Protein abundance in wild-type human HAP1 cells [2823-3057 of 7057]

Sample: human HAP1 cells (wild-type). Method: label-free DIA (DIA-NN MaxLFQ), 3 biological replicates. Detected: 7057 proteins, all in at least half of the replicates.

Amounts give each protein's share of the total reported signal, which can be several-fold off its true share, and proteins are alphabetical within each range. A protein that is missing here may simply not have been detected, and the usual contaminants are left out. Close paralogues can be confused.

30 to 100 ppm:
Phospholipid-transporting ATPase ABCA3 (ABCA3) [Q99758]; sn-1-specific diacylglycerol lipase ABHD11 (ABHD11) [Q8NFV4]; Activator of basal transcription 1 (ABT1) [Q9ULW3]; Acyl-CoA dehydrogenase family member 11 (ACAD11) [Q709F0]; Cytoplasmic aconitate hydratase (ACO1) [P21399]; Lysosomal acid phosphatase (ACP2) [P11117]; Gamma-adducin (ADD3) [Q9UEY8]; 1-acyl-sn-glycerol-3-phosphate acyltransferase epsilon (AGPAT5) [Q9NUQ2]; CD166 antigen (ALCAM) [Q13740]; Aldehyde dehydrogenase family 16 member A1 (ALDH16A1) [Q8IZ83]; RNA demethylase ALKBH5 (ALKBH5) [Q6P6C2]; Ankyrin repeat domain-containing protein 17 (ANKRD17) [O75179]; Methylthioribulose-1-phosphate dehydratase (APIP) [Q96GX9].
Amyloid-beta precursor protein (APP) [P05067]; Damage-control phosphatase ARMT1 (ARMT1) [Q9H993]; cAMP-regulated phosphoprotein 19 (ARPP19) [P56211]; Activating signal cointegrator 1 complex subunit 3 (ASCC3) [Q8N3C0]; Putative Polycomb group protein ASXL2 (ASXL2) [Q76L83]; Autophagy-related protein 9A (ATG9A) [Q7Z3C6]; ATP synthase peripheral stalk subunit F6, mitochondrial (ATP5PF) [P18859]; Bcl-2 homologous antagonist/killer (BAK1) [Q16611]; Flavin reductase (NADPH) (BLVRB) [P30043]; Nucleosome-remodeling factor subunit BPTF (BPTF) [Q12830]; 18S rRNA (guanine-N(7))-methyltransferase (BUD23) [O43709]; Calcium-binding protein 39 (CAB39) [Q9Y376]; 3-oxoacyl-[acyl-carrier-protein] reductase (CBR4) [Q8N4T8].
Chromobox protein homolog 2 (CBX2) [Q14781]; Mitochondrial potassium channel (CCDC51) [Q96ER9]; Thyroid transcription factor 1-associated protein 26 (CCDC59) [Q9P031]; G2/mitotic-specific cyclin-B1 (CCNB1) [P14635]; G1/S-specific cyclin-D2 (CCND2) [P30279]; Ubiquitin-conjugating enzyme E2 R1 (CDC34) [P49427]; Cell division cycle-associated protein 7 (CDCA7) [Q9BWT1]; Cyclin-dependent kinase 5 (CDK5) [Q00535]; CDKN2AIP N-terminal-like protein (CDKN2AIPNL) [Q96HQ2]; Chromodomain Y-like protein (CDYL) [Q9Y232]; Chromodomain-helicase-DNA-binding protein 9 (CHD9/CHD7) [Q3L8U1]; Dual specificity protein kinase CLK2 (CLK2) [P49760]; CCHC-type zinc finger nucleic acid binding protein (CNBP) [P62633].
Atypical kinase COQ8B, mitochondrial (COQ8B) [Q96D53]; Copine-8 (CPNE8) [Q86YQ8]; NADH-cytochrome b5 reductase 1 (CYB5R1) [Q9UHQ9]; Dynactin subunit 4 (DCTN4) [Q9UJW0]; Dihydroorotate dehydrogenase (quinone), mitochondrial (DHODH) [Q02127]; Dehydrogenase/reductase SDR family member 4-like 2 (DHRS4L2/DHRS4) [Q6PKH6]; Dehydrogenase/reductase SDR family member 7 (DHRS7) [Q9Y394]; Pre-mRNA-splicing factor ATP-dependent RNA helicase PRP16 (DHX38) [Q92620]; Disks large homolog 3 (DLG3) [Q92796]; DnaJ homolog subfamily C member 1 (DNAJC1) [Q96KC8]; DnaJ homolog subfamily C member 13 (DNAJC13) [O75165]; Deoxynucleotidyltransferase terminal-interacting protein 1 (DNTTIP1) [Q9H147]; Dedicator of cytokinesis protein 7 (DOCK7) [Q96N67].
Dolichol-phosphate mannosyltransferase subunit 3 (DPM3) [Q9P2X0]; Desmoplakin (DSP) [P15924]; Protein ecdysoneless homolog (ECD) [O95905]; Eukaryotic translation initiation factor 1 (EIF1) [P41567]; Translation initiation factor eIF2B subunit epsilon (EIF2B5) [Q13144]; Eukaryotic translation initiation factor 4E type 2 (EIF4E2) [O60573]; Epsin-1 (EPN1) [Q9Y6I3]; Epiplakin (EPPK1) [P58107]; Erbin (ERBIN) [Q96RT1]; Electron transfer flavoprotein-ubiquinone oxidoreductase, mitochondrial (ETFDH) [Q16134]; FAS-associated factor 1 (FAF1) [Q9UNN5]; F-box only protein 22 (FBXO22) [Q8NEZ5]; Peptidyl-prolyl cis-trans isomerase FKBP11 (FKBP11) [Q9NYL4].
Protein FMC1 homolog (FMC1) [Q96HJ9]; Fibronectin type-III domain-containing protein 3A (FNDC3A) [Q9Y2H6]; Ferritin heavy chain (FTH1) [P02794]; Alpha-ketoglutarate-dependent dioxygenase FTO (FTO) [Q9C0B1]; Frataxin, mitochondrial (FXN) [Q16595]; Golgi-specific brefeldin A-resistance guanine nucleotide exchange factor 1 (GBF1) [Q92538]; Glia maturation factor beta (GMFB) [P60983]; Glycerol-3-phosphate acyltransferase 3 (GPAT3) [Q53EU6]; Glyoxylate reductase/hydroxypyruvate reductase (GRHPR) [Q9UBQ7]; Glycogen synthase kinase-3 alpha (GSK3A) [P49840]; General transcription factor 3C polypeptide 3 (GTF3C3) [Q9Y5Q9]; GTP-binding protein 8 (GTPBP8) [Q8N3Z3]; Gametocyte-specific factor 1 (GTSF1) [Q8WW33].
HBS1-like protein (HBS1L) [Q9Y450]; Heme-binding protein 2 (HEBP2) [Q9Y5Z4]; Protein HEXIM1 (HEXIM1) [O94992]; Hepatocyte growth factor activator serine protease (HGFAC) [Q04756]; Helicase-like transcription factor (HLTF) [Q14527]; High mobility group protein 20A (HMG20A) [Q9NP66]; Hyaluronan mediated motility receptor (HMMR) [O75330]; Integrator complex subunit 13 (INTS13) [Q9NVM9]; Integrator complex subunit 8 (INTS8) [Q75QN2]; Iron-sulfur cluster assembly 2 homolog, mitochondrial (ISCA2) [Q86U28]; Inositol-tetrakisphosphate 1-kinase (ITPK1) [Q13572]; Lysine-specific demethylase 2B (KDM2B) [Q8NHM5]; Lysine-specific demethylase 3B (KDM3B) [Q7LBC6].
KH domain-containing, RNA-binding, signal transduction-associated protein 3 (KHDRBS3) [O75525]; Importin subunit alpha-4 (KPNA3) [O00505]; Importin subunit alpha-3 (KPNA4) [O00629]; Serine beta-lactamase-like protein LACTB, mitochondrial (LACTB) [P83111]; Endoribonuclease LACTB2 (LACTB2) [Q53H82]; Ragulator complex protein LAMTOR5 (LAMTOR5) [O43504]; La-related protein 1B (LARP1B/LARP1) [Q659C4]; RNA polymerase-associated protein LEO1 (LEO1) [Q8WVC0]; Leucine-rich repeat-containing G-protein coupled receptor 4 (LGR4) [Q9BXB1]; Protein lin-28 homolog B (LIN28B) [Q6ZN17]; Lysophospholipid acyltransferase 5 (LPCAT3) [Q6P1A2]; Volume-regulated anion channel subunit LRRC8A (LRRC8A) [Q8IWT6]; Leucine-rich repeat flightless-interacting protein 2 (LRRFIP2) [Q9Y608].
U6 snRNA-associated Sm-like protein LSm1 (LSM1) [O15116]; Mitotic spindle assembly checkpoint protein MAD1 (MAD1L1) [Q9Y6D9]; Mitotic spindle assembly checkpoint protein MAD2B (MAD2L2) [Q9UI95]; Mitogen-activated protein kinase kinase kinase kinase 4 (MAP4K4) [O95819]; Muscleblind-like protein 1 (MBNL1) [Q9NR56]; Calcium uniporter protein, mitochondrial (MCU) [Q8NE86]; Mitochondrial fission factor (MFF) [Q9GZY8]; Mitofusin-1 (MFN1) [Q8IWA4]; Alpha-1,6-mannosyl-glycoprotein 2-beta-N-acetylglucosaminyltransferase (MGAT2) [Q10469]; Methylthioribose-1-phosphate isomerase (MRI1) [Q9BV20]; Large ribosomal subunit protein bL28m (MRPL28) [Q13084]; S-methyl-5'-thioadenosine phosphorylase (MTAP) [Q13126]; 5-taurinomethyluridine-[tRNA] synthase subunit MTO1, mitochondrial (MTO1) [Q9Y2Z2].
Poly(A) RNA polymerase, mitochondrial (MTPAP) [Q9NVV4]; Multivesicular body subunit 12A (MVB12A) [Q96EY5]; Unconventional myosin-XIX (MYO19) [Q96H55]; Unconventional myosin-Ib (MYO1B) [O43795]; Unconventional myosin-Va (MYO5A) [Q9Y4I1]; Myoferlin (MYOF) [Q9NZM1]; Mitotic-spindle organizing protein 2B (MZT2B/MZT2A) [Q6NZ67]; Asparaginyl-tRNA synthetase (NARS2) [Q96I59]; NADH dehydrogenase [ubiquinone] 1 beta subcomplex subunit 7 (NDUFB7) [P17568]; NADH dehydrogenase [ubiquinone] 1 beta subcomplex subunit 8, mitochondrial (NDUFB8) [O95169]; E3 ubiquitin-protein ligase NEDD4-like (NEDD4L) [Q96PU5]; Nuclear transcription factor Y subunit beta (NFYB) [P25208]; Nipped-B-like protein (NIPBL) [Q6KC79].
Nuclear respiratory factor 1 (NRF1) [Q16656]; Nucleobindin-2 (NUCB2) [P80303]; Nucleoporin NUP42 (NUP42) [O15504]; Prolyl 3-hydroxylase OGFOD1 (OGFOD1) [Q8N543]; Origin recognition complex subunit 5 (ORC5) [O43913]; Osteopetrosis-associated transmembrane protein 1 (OSTM1) [Q86WC4]; Deubiquitinase OTUD6B (OTUD6B) [Q8N6M0]; Homeobox protein OTX1 (OTX1/OTX2) [P32242]; Endoplasmic reticulum protein SC65 (P3H4) [Q92791]; Serine/threonine-protein kinase PAK 1 (PAK1) [Q13153]; 4'-phosphopantetheine phosphatase (PANK4) [Q9NVE7]; Partitioning defective 3 homolog (PARD3) [Q8TEW0]; Peptide deformylase, mitochondrial (PDF) [Q9HBH1].
Pyruvate dehydrogenase protein X component, mitochondrial (PDHX) [O00330]; Peroxisomal membrane protein 11B (PEX11B) [O96011]; Prefoldin subunit 5 (PFDN5) [Q99471]; ATP-dependent 6-phosphofructokinase, muscle type (PFKM) [P08237]; Plakophilin-2 (PKP2) [Q99959]; Pyridoxal phosphate homeostasis protein (PLPBP) [O94903]; DNA polymerase alpha subunit B (POLA2) [Q14181]; DNA polymerase delta subunit 3 (POLD3) [Q15054]; DNA-directed RNA polymerase II subunit RPB9 (POLR2I) [P36954]; DNA-directed RNA polymerase III subunit RPC1 (POLR3A) [O14802]; DNA-directed RNA polymerase III subunit RPC2 (POLR3B) [Q9NW08]; DNA-directed RNA polymerase III subunit RPC3 (POLR3C) [Q9BUI4]; DNA-directed RNA polymerase, mitochondrial (POLRMT) [O00411].
Peptidyl-prolyl cis-trans isomerase G (PPIG) [Q13427]; Protein phosphatase methylesterase 1 (PPME1) [Q9Y570]; Proteasome assembly chaperone 3 (PSMG3) [Q9BT73]; Phosphatidylserine synthase 1 (PTDSS1) [P48651]; Partner of Y14 and mago (PYM1) [Q9BRP8]; Glutamyl-tRNA(Gln) amidotransferase subunit A, mitochondrial (QRSL1) [Q9H0R6]; Ras-related protein Rab-3A (RAB3A) [P20336]; Ras-related protein Rab-9A (RAB9A) [P51151]; Ras-related protein Rap-2a (RAP2A/RAP2B/RAP2C) [P10114]; Probable RNA-binding protein 19 (RBM19) [Q9Y4C8]; RNA-binding protein 27 (RBM27) [Q9P2N5]; RNA exonuclease 4 (REXO4) [Q9GZR2]; Mitochondrial Rho GTPase 1 (RHOT1) [Q8IXI2].
Ribonuclease H2 subunit A (RNASEH2A) [O75792]; E3 ubiquitin-protein ligase BRE1A (RNF20) [Q5VTR2]; Ras-responsive element-binding protein 1 (RREB1) [Q92766]; Arginine/serine-rich coiled-coil protein 2 (RSRC2) [Q7L4I2]; RUS family member 1 (RUSF1) [Q96GQ5]; Secretory carrier-associated membrane protein 2 (SCAMP2) [O15127]; Protein transport protein Sec16A (SEC16A) [O15027]; Septin-6 (SEPTIN6) [Q14141]; SH3 and PX domain-containing protein 2B (SH3PXD2B) [A1X283]; S-phase kinase-associated protein 2 (SKP2) [Q13309]; Kanadaptin (SLC4A1AP) [Q9BWU0]; Structural maintenance of chromosomes protein 5 (SMC5) [Q8IY18]; Synaptosomal-associated protein 29 (SNAP29) [O95721].
Sorting nexin-17 (SNX17) [Q15036]; Sepiapterin reductase (SPR) [P35270]; Serum response factor-binding protein 1 (SRFBP1) [Q8NEF9]; SRSF protein kinase 2 (SRPK2) [P78362]; Serine/arginine-rich splicing factor 4 (SRSF4) [Q08170]; RNA polymerase II subunit A C-terminal domain phosphatase SSU72 (SSU72) [Q9NP77]; Striatin (STRN) [O43815]; Syntaxin-4 (STX4) [Q12846]; Transforming acidic coiled-coil-containing protein 1 (TACC1) [O75410]; TATA-binding protein-associated factor 2N (TAF15) [Q92804]; TBC1 domain family member 24 (TBC1D24) [Q9ULP9]; Transcription elongation factor A protein-like 4 (TCEAL4) [Q96EI5]; Ribosome quality control complex subunit TCF25 (TCF25) [Q9BQ70].
Telomere length regulation protein TEL2 homolog (TELO2) [Q9Y4R8]; Transcription factor AP-2 gamma (TFAP2C) [Q92754]; THAP domain-containing protein 11 (THAP11) [Q96EK4]; THO complex subunit 7 (THOC7) [Q6I9Y2]; Thimet oligopeptidase (THOP1) [P52888]; Mitochondrial import inner membrane translocase subunit Tim8 B (TIMM8B) [Q9Y5J9]; Transducin-like enhancer protein 3 (TLE3) [Q04726]; TLE family member 5 (TLE5) [Q08117]; Talin-2 (TLN2) [Q9Y4G6]; Protein O-mannosyl-transferase TMEM260 (TMEM260) [Q9NX78]; Transmembrane protein 41A (TMEM41A) [Q96HV5]; TOX high mobility group box family member 4 (TOX4) [O94842]; Trafficking protein particle complex subunit 8 (TRAPPC8) [Q9Y2L5].
E3 ubiquitin-protein ligase TRIM22 (TRIM22) [Q8IYM9]; Zinc finger protein RFP (TRIM27) [P14373]; Cdc42-interacting protein 4 (TRIP10) [Q15642]; Telomerase RNA component interacting RNase (TRIR) [Q9BQ61]; CCA tRNA nucleotidyltransferase 1, mitochondrial (TRNT1) [Q96Q11]; Translocator protein (TSPO) [P30536]; Dual specificity protein kinase TTK (TTK) [P33981]; Protein tweety homolog 3 (TTYH3) [Q9C0H2]; Gamma-tubulin complex component 2 (TUBGCP2) [Q9BSJ2]; Twinfilin-2 (TWF2) [Q6IBS0]; Thioredoxin domain-containing protein 9 (TXNDC9) [O14530]; Thioredoxin-like protein 4A (TXNL4A) [P83876]; S-adenosyl-L-methionine-dependent tRNA 4-demethylwyosine synthase TYW1 (TYW1) [Q9NV66].
(E3-independent) E2 ubiquitin-conjugating enzyme (UBE2O) [Q9C0C9]; E3 ubiquitin-protein ligase UBR4 (UBR4) [Q5T4S7]; Protein unc-119 homolog B (UNC119B) [A6NIH7]; Regulator of nonsense transcripts 3B (UPF3B) [Q9BZI7]; Ubiquinol-cytochrome c reductase complex assembly factor 2 (UQCC2) [Q9BRT2]; Protein virilizer homolog (VIRMA) [Q69YN4]; Vacuolar ATPase assembly protein VMA12 (VMA12) [Q8N511]; Vacuolar protein sorting-associated protein 33A (VPS33A) [Q96AX1]; WD repeat-containing protein 76 (WDR76) [Q9H967]; Protein Wiz (WIZ) [O95785]; ATPase WRNIP1 (WRNIP1) [Q96S55]; Threonylcarbamoyl-AMP synthase (YRDC) [Q86U90]; Zinc finger protein 516 (ZNF516) [Q92618].
Protein zwilch homolog (ZWILCH) [Q9H900].